== PTX3, Pentraxin 3, Equus caballus [A0A3Q2LN10] ==

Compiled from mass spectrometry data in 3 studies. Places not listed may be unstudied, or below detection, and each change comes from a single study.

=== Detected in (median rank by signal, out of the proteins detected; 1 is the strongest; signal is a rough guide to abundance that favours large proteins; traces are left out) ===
superficial digital flexor tendon; rank 760 of 4600 (1 study)
dental pulp; rank 380 of 880 (1 study)
deep digital flexor tendon; rank 1300 of 3900 (1 study)
common digital extensor tendon; rank 1400 of 3800 (1 study)
right atrium; rank 1400 of 3000 (1 study)
left atrium; rank 1900 of 3100 (1 study)

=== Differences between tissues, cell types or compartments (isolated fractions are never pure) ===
superficial digital flexor tendon vs common digital extensor tendon — Equus caballus — 2.2-fold higher (n=19)